## Os06g0147800, mitogen-activated protein kinase kinase in Oryza sativa

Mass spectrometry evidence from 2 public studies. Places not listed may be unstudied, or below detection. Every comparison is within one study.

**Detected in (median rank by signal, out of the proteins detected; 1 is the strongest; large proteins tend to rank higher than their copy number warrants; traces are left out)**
- leaf | #3300 of 7800 (1 study)
- seed | #3000 of 6000 (1 study)
- seedling | #2800 of 4200 (1 study)